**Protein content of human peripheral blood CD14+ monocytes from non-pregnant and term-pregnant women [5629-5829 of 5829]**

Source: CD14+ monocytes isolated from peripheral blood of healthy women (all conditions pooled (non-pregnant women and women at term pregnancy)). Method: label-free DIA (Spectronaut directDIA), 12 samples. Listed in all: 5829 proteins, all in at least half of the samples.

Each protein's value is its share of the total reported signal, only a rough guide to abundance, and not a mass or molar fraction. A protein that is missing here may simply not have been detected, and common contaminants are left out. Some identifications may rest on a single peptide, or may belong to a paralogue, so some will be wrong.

T-cell surface antigen CD2 (CD2): 0.12 ppm; Protein arginine N-methyltransferase 7 (PRMT7): 0.12 ppm, detected in 9 of 12; Glutathione S-transferase C-terminal domain-containing protein (GSTCD): 0.12 ppm, detected in 11 of 12; NAD-capped RNA hydrolase NUDT12 (NUDT12): 0.12 ppm, detected in 8 of 12; Uncharacterized protein C6orf136 (C6orf136): 0.12 ppm, detected in 11 of 12; Mitochondrial enolase superfamily member 1 (ENOSF1): 0.12 ppm; Kunitz-type protease inhibitor 2 (SPINT2): 0.12 ppm, detected in 10 of 12; Inter-alpha-trypsin inhibitor heavy chain H2 (ITIH2): 0.12 ppm, detected in 9 of 12; Zinc finger protein 217 (ZNF217): 0.12 ppm, detected in 11 of 12; Complement factor H (CFH): 0.12 ppm, detected in 9 of 12; Short transient receptor potential channel 4-associated protein (TRPC4AP): 0.12 ppm, detected in 10 of 12; Major facilitator superfamily domain-containing protein 6 (MFSD6): 0.11 ppm; tRNA-dihydrouridine(16/17) synthase [NAD(P)(+)]-like (DUS1L): 0.11 ppm, detected in 7 of 12; GMP reductase 1 (GMPR): 0.11 ppm, detected in 11 of 12; Peroxisomal membrane protein PMP34 (SLC25A17): 0.11 ppm; KIF-binding protein (KIFBP): 0.11 ppm, detected in 11 of 12; DNA fragmentation factor subunit beta (DFFB): 0.11 ppm, detected in 8 of 12; Large ribosomal subunit protein mL51 (MRPL51): 0.11 ppm, detected in 9 of 12; DNA replication complex GINS protein PSF1 (GINS1): 0.11 ppm; HIRA-interacting protein 3 (HIRIP3): 0.11 ppm, detected in 11 of 12; Zinc finger and BTB domain-containing protein 14 (ZBTB14): 0.11 ppm, detected in 8 of 12; Nuclear receptor coactivator 2 (NCOA2): 0.11 ppm, detected in 11 of 12; Succinate-semialdehyde dehydrogenase, mitochondrial (ALDH5A1): 0.11 ppm, detected in 10 of 12; Nuclear exosome regulator NRDE2 (NRDE2): 0.11 ppm, detected in 10 of 12.
GPI ethanolamine phosphate transferase 2, catalytic subunit (PIGG): 0.11 ppm, detected in 11 of 12; Ribosomal RNA processing protein 1 homolog A (RRP1): 0.11 ppm, detected in 6 of 12; Rho GTPase-activating protein 12 (ARHGAP12): 0.11 ppm; Nucleoporin NUP35 (NUP35): 0.11 ppm, detected in 9 of 12; Mannosyl-oligosaccharide 1,2-alpha-mannosidase IA (MAN1A1): 0.11 ppm; N-alpha-acetyltransferase 38, NatC auxiliary subunit (NAA38): 0.11 ppm, detected in 10 of 12; RNA-binding motif protein, X-linked 2 (RBMX2): 0.1 ppm, detected in 6 of 12; Checkpoint protein HUS1 (HUS1): 0.1 ppm, detected in 11 of 12; Probable ATP-dependent RNA helicase DDX56 (DDX56): 0.1 ppm, detected in 7 of 12; Fer-1-like protein 5 (FER1L5): 0.1 ppm, detected in 11 of 12; Microtubule-associated serine/threonine-protein kinase 3 (MAST3): 0.1 ppm, detected in 7 of 12; HAUS augmin-like complex subunit 2 (HAUS2): 0.1 ppm, detected in 10 of 12; RRP15-like protein (RRP15): 0.1 ppm, detected in 9 of 12; Complement factor I (CFI): 0.1 ppm, detected in 6 of 12; Membralin (TMEM259): 0.1 ppm, detected in 6 of 12; High mobility group nucleosome-binding domain-containing protein 4 (HMGN4): 0.1 ppm, detected in 10 of 12; Probable E3 ubiquitin-protein ligase HERC1 (HERC1): 0.099 ppm, detected in 11 of 12; Programmed cell death protein 7 (PDCD7): 0.099 ppm, detected in 10 of 12; Beta-soluble NSF attachment protein (NAPB): 0.099 ppm, detected in 10 of 12; Leukocyte immunoglobulin-like receptor subfamily A member 1 (LILRA1): 0.095 ppm, detected in 8 of 12; Proliferation marker protein Ki-67 (MKI67): 0.095 ppm, detected in 10 of 12; Nuclear receptor coactivator 7 (NCOA7): 0.094 ppm, detected in 11 of 12; Zinc finger protein 687 (ZNF687): 0.092 ppm, detected in 10 of 12; Olfactory receptor 5K3 (OR5K3): 0.092 ppm, detected in 9 of 12.
XIAP-associated factor 1 (XAF1): 0.092 ppm, detected in 9 of 12; Pyroglutamyl-peptidase 1 (PGPEP1): 0.091 ppm, detected in 10 of 12; Protein SSXT (SS18): 0.091 ppm, detected in 9 of 12; Antileukoproteinase (SLPI): 0.09 ppm, detected in 10 of 12; Calcium-binding and coiled-coil domain-containing protein 1 (CALCOCO1): 0.09 ppm, detected in 11 of 12; Eukaryotic translation initiation factor 4E-binding protein 2 (EIF4EBP2): 0.09 ppm, detected in 8 of 12; Protein KRI1 homolog (KRI1): 0.089 ppm, detected in 11 of 12; Ubiquitin-conjugating enzyme E2 E2 (UBE2E2): 0.089 ppm, detected in 10 of 12; Phagosome assembly factor 1 (PHAF1): 0.088 ppm, detected in 11 of 12; Lysine-specific demethylase 5A (KDM5A): 0.088 ppm, detected in 7 of 12; Chromatin target of PRMT1 protein (CHTOP): 0.088 ppm, detected in 9 of 12; Son of sevenless homolog 1 (SOS1): 0.088 ppm, detected in 11 of 12; Small ribosomal subunit protein uS3m (MRPS24): 0.087 ppm, detected in 11 of 12; Forkhead box protein P1 (FOXP1): 0.086 ppm, detected in 10 of 12; Bifunctional UDP-N-acetylglucosamine 2-epimerase/N-acetylmannosamine kinase (GNE): 0.084 ppm, detected in 11 of 12; FAST kinase domain-containing protein 5, mitochondrial (FASTKD5): 0.084 ppm, detected in 11 of 12; Kinase suppressor of Ras 1 (KSR1): 0.083 ppm, detected in 10 of 12; TLE family member 5 (TLE5): 0.083 ppm, detected in 10 of 12; Retinoic acid receptor alpha (RARA/RARB): 0.079 ppm; Nuclear nucleic acid-binding protein C1D (C1D): 0.079 ppm, detected in 8 of 12; Ubiquitin domain-containing protein 2 (UBTD2): 0.079 ppm, detected in 10 of 12; DNA helicase B (HELB): 0.079 ppm, detected in 11 of 12; Serum paraoxonase/arylesterase 2 (PON2): 0.078 ppm, detected in 8 of 12; Probable G-protein coupled receptor 141 (GPR141): 0.078 ppm.
Zinc finger and BTB domain-containing protein 2 (ZBTB2): 0.078 ppm, detected in 10 of 12; Probable arginine--tRNA ligase, mitochondrial (RARS2): 0.078 ppm, detected in 8 of 12; DNA polymerase alpha subunit B (POLA2): 0.076 ppm, detected in 7 of 12; Scavenger receptor class F member 1 (SCARF1): 0.074 ppm, detected in 11 of 12; Uncharacterized protein C1orf50 (C1orf50): 0.074 ppm, detected in 8 of 12; Patatin-like phospholipase domain-containing protein 2 (PNPLA2): 0.072 ppm, detected in 7 of 12; Plasminogen activator inhibitor 1 (SERPINE1): 0.072 ppm, detected in 6 of 12; MICAL-like protein 1 (MICALL1): 0.072 ppm, detected in 10 of 12; Phosphatidylinositol 4-kinase type 2-beta (PI4K2B): 0.072 ppm, detected in 7 of 12; Calcineurin-binding protein cabin-1 (CABIN1): 0.071 ppm, detected in 11 of 12; Probable phospholipid-transporting ATPase IIB (ATP9B): 0.069 ppm, detected in 9 of 12; Protein KTI12 homolog (KTI12): 0.069 ppm, detected in 6 of 12; Pyridine nucleotide-disulfide oxidoreductase domain-containing protein 1 (PYROXD1): 0.068 ppm; A-kinase anchor protein 11 (AKAP11): 0.068 ppm, detected in 9 of 12; WAS protein family homolog 6 (WASH6P): 0.067 ppm, detected in 9 of 12; Histone acetyltransferase KAT6A (KAT6A): 0.066 ppm, detected in 6 of 12; Actin-related protein 6 (ACTR6): 0.065 ppm, detected in 10 of 12; Cyclin-T1 (CCNT1): 0.065 ppm, detected in 8 of 12; Centrosomal protein of 131 kDa (CEP131): 0.064 ppm, detected in 9 of 12; HAUS augmin-like complex subunit 3 (HAUS3): 0.064 ppm, detected in 8 of 12; Serine/arginine-rich splicing factor 11 (SRSF11): 0.064 ppm, detected in 8 of 12; Transmembrane and coiled-coil domain-containing protein 3 (TMCO3): 0.064 ppm, detected in 6 of 12; Protein C1orf43 (C1orf43): 0.063 ppm, detected in 9 of 12; Methyl-CpG-binding domain protein 3 (MBD3): 0.062 ppm, detected in 10 of 12.
Palmitoyltransferase ZDHHC5 (ZDHHC5): 0.061 ppm, detected in 8 of 12; Zinc finger protein 24 (ZNF24): 0.061 ppm, detected in 10 of 12; Tripartite motif-containing protein 59 (TRIM59): 0.061 ppm, detected in 9 of 12; Peroxisome assembly protein 26 (PEX26): 0.059 ppm, detected in 9 of 12; Transient receptor potential cation channel subfamily M member 2 (TRPM2): 0.059 ppm; C-X-C chemokine receptor type 4 (CXCR4): 0.058 ppm, detected in 11 of 12; Zinc finger protein 234 (ZNF234): 0.058 ppm, detected in 9 of 12; Transmembrane protein 131 (TMEM131): 0.057 ppm, detected in 11 of 12; Smad nuclear-interacting protein 1 (SNIP1): 0.056 ppm, detected in 9 of 12; TBC1 domain family member 14 (TBC1D14): 0.056 ppm, detected in 9 of 12; Zinc transporter ZIP9 (SLC39A9): 0.055 ppm, detected in 9 of 12; Kallikrein-5 (KLK5): 0.053 ppm, detected in 7 of 12; Uveal autoantigen with coiled-coil domains and ankyrin repeats (UACA): 0.053 ppm, detected in 11 of 12; Ubiquitin carboxyl-terminal hydrolase 28 (USP28): 0.053 ppm, detected in 8 of 12; ATPase WRNIP1 (WRNIP1): 0.051 ppm, detected in 8 of 12; Zinc finger MYM-type protein 2 (ZMYM2): 0.051 ppm, detected in 8 of 12; Chromosome-associated kinesin KIF4A (KIF4A): 0.05 ppm, detected in 9 of 12; Uncharacterized protein KIAA1143 (KIAA1143): 0.05 ppm, detected in 10 of 12; PHD and RING finger domain-containing protein 1 (PHRF1): 0.05 ppm, detected in 11 of 12; Insulin-like growth factor-binding protein 7 (IGFBP7): 0.049 ppm; Synaptic plasticity regulator PANTS (C22orf39): 0.049 ppm, detected in 8 of 12; KICSTOR complex protein SZT2 (SZT2): 0.049 ppm, detected in 8 of 12; Envoplakin (EVPL): 0.048 ppm, detected in 8 of 12; Integrin alpha-1 (ITGA1): 0.047 ppm, detected in 8 of 12.
Zinc finger protein 574 (ZNF574): 0.047 ppm, detected in 8 of 12; Junctional adhesion molecule C (JAM3): 0.046 ppm, detected in 10 of 12; Sacsin (SACS): 0.045 ppm, detected in 9 of 12; 28S rRNA (uridine-N(3))-methyltransferase (SPOUT1): 0.045 ppm, detected in 9 of 12; GATOR1 complex protein NPRL2 (NPRL2): 0.044 ppm, detected in 9 of 12; Polycomb group RING finger protein 6 (PCGF6): 0.043 ppm, detected in 10 of 12; Cyclin-C (CCNC): 0.043 ppm, detected in 6 of 12; Tetraspanin-2 (TSPAN2): 0.043 ppm, detected in 7 of 12; Zinc finger protein ZFP2 (ZFP2/ZNF334): 0.042 ppm, detected in 11 of 12; Sentrin-specific protease 1 (SENP1): 0.042 ppm, detected in 9 of 12; Protein Abitram (ABITRAM): 0.042 ppm, detected in 10 of 12; Sister chromatid cohesion protein DCC1 (DSCC1): 0.04 ppm, detected in 7 of 12; Midasin (MDN1): 0.04 ppm, detected in 11 of 12; Prolyl 3-hydroxylase OGFOD1 (OGFOD1): 0.04 ppm, detected in 9 of 12; Basic salivary proline-rich protein 4 (PRB4): 0.038 ppm, detected in 9 of 12; Serine/threonine-protein phosphatase 4 regulatory subunit 3B (PPP4R3B): 0.037 ppm, detected in 7 of 12; Protein-associating with the carboxyl-terminal domain of ezrin (SCYL3): 0.036 ppm, detected in 6 of 12; Threonine synthase-like 1 (THNSL1): 0.035 ppm, detected in 9 of 12; Histone-lysine N-methyltransferase 2A (KMT2A): 0.034 ppm, detected in 9 of 12; DNA mismatch repair protein Mlh1 (MLH1): 0.034 ppm, detected in 7 of 12; Polycomb group RING finger protein 5 (PCGF5): 0.032 ppm, detected in 9 of 12; Poliovirus receptor (PVR): 0.032 ppm, detected in 8 of 12; Serine/Arginine-related protein 53 (RSRC1): 0.031 ppm, detected in 9 of 12; Fanconi anemia group D2 protein (FANCD2): 0.031 ppm, detected in 11 of 12.
Diacylglycerol kinase theta (DGKQ): 0.031 ppm, detected in 7 of 12; cGMP-specific 3',5'-cyclic phosphodiesterase (PDE5A): 0.029 ppm, detected in 7 of 12; Zinc finger protein 592 (ZNF592): 0.028 ppm; KAT8 regulatory NSL complex subunit 2 (KANSL2): 0.028 ppm, detected in 9 of 12; High affinity immunoglobulin epsilon receptor subunit alpha (FCER1A): 0.028 ppm, detected in 8 of 12; Intermediate conductance calcium-activated potassium channel protein 4 (KCNN4): 0.027 ppm, detected in 9 of 12; Zinc finger MYND domain-containing protein 11 (ZMYND11): 0.027 ppm, detected in 10 of 12; Sphingomyelin phosphodiesterase 2 (SMPD2): 0.026 ppm, detected in 9 of 12; Calmegin (CLGN): 0.026 ppm, detected in 7 of 12; Diphthine methyltransferase (DPH7): 0.025 ppm, detected in 7 of 12; Protein N-terminal asparagine amidohydrolase (NTAN1): 0.024 ppm, detected in 10 of 12; Kalirin (KALRN): 0.024 ppm, detected in 7 of 12; Zinc finger protein 717 (ZNF717): 0.024 ppm, detected in 10 of 12; Protein LSM14 homolog B (LSM14B): 0.024 ppm, detected in 10 of 12; Protein CASC3 (CASC3): 0.023 ppm, detected in 8 of 12; Poly(A) RNA polymerase GLD2 (TENT2): 0.021 ppm, detected in 8 of 12; Zinc finger CCCH-type with G patch domain-containing protein (ZGPAT): 0.021 ppm, detected in 6 of 12; Ubiquitin carboxyl-terminal hydrolase 30 (USP30): 0.02 ppm, detected in 8 of 12; DNA-directed DNA/RNA polymerase mu (POLM): 0.02 ppm, detected in 7 of 12; DNA-directed RNA polymerase I subunit RPA43 (POLR1F): 0.019 ppm, detected in 6 of 12; Transcription factor Sp2 (SP2): 0.019 ppm, detected in 7 of 12; Progestin and adipoQ receptor family member 4 (PAQR4): 0.019 ppm, detected in 9 of 12; DNA replication complex GINS protein PSF3 (GINS3): 0.019 ppm, detected in 6 of 12; Protein NCBP2AS2 (NCBP2AS2): 0.018 ppm, detected in 7 of 12.
C2 domain-containing protein 3 (C2CD3): 0.018 ppm, detected in 8 of 12; Serine/threonine-protein phosphatase 2A 65 kDa regulatory subunit A beta isoform (PPP2R1B): 0.018 ppm, detected in 10 of 12; Helicase MOV-10 (MOV10): 0.018 ppm, detected in 6 of 12; Kelch-like protein 6 (KLHL6): 0.018 ppm, detected in 9 of 12; Cysteine-rich PDZ-binding protein (CRIPT): 0.018 ppm, detected in 8 of 12; E3 ubiquitin-protein ligase RNF6 (RNF6): 0.018 ppm, detected in 9 of 12; Syntaxin-17 (STX17): 0.017 ppm, detected in 7 of 12; BRCA1-A complex subunit RAP80 (UIMC1): 0.017 ppm, detected in 6 of 12; Transcriptional repressor NF-X1 (NFX1): 0.015 ppm, detected in 11 of 12; Protein LLP homolog (LLPH): 0.015 ppm, detected in 8 of 12; Ankyrin repeat and IBR domain-containing protein 1 (ANKIB1): 0.015 ppm, detected in 9 of 12; Bromodomain-containing protein 7 (BRD7): 0.014 ppm, detected in 8 of 12; Emerin (EMD): 0.014 ppm, detected in 7 of 12; Origin recognition complex subunit 3 (ORC3): 0.012 ppm, detected in 7 of 12; Ephrin type-B receptor 2 (EPHB2): 0.012 ppm, detected in 6 of 12; Zinc finger protein 148 (ZNF148): 0.012 ppm, detected in 6 of 12; L-amino-acid oxidase (IL4I1): 0.011 ppm, detected in 11 of 12; WD and tetratricopeptide repeats protein 1 (WDTC1): 0.011 ppm, detected in 6 of 12; tRNA-splicing endonuclease subunit Sen34 (TSEN34): 0.011 ppm, detected in 7 of 12; Protein DOP1A (DOP1A): 0.011 ppm, detected in 6 of 12; ETS translocation variant 3 (ETV3): 0.01 ppm, detected in 7 of 12; G patch domain-containing protein 4 (GPATCH4): 0.0081 ppm, detected in 8 of 12; Arginine/serine-rich protein PNISR (PNISR): 0.0081 ppm, detected in 7 of 12; Immunoglobulin heavy constant gamma 4 (IGHG4): 0.007 ppm, detected in 7 of 12.
Chromosome transmission fidelity protein 18 homolog (CHTF18): 0.0058 ppm, detected in 6 of 12; Carbohydrate sulfotransferase 13 (CHST13): 0.0057 ppm, detected in 6 of 12; R3H domain-containing protein 1 (R3HDM1): 0.0042 ppm, detected in 10 of 12; PHD finger protein 1 (PHF1): 0.0041 ppm, detected in 9 of 12; Zinc finger protein 319 (ZNF319): 0.0033 ppm, detected in 7 of 12; NUAK family SNF1-like kinase 2 (NUAK2): 0.0032 ppm, detected in 6 of 12; KICSTOR subunit 2 (KICS2): 0.003 ppm, detected in 6 of 12; TBC1 domain family member 4 (TBC1D4): 0.0029 ppm, detected in 9 of 12; Ubiquitin carboxyl-terminal hydrolase 16 (USP16): 0.0017 ppm, detected in 7 of 12.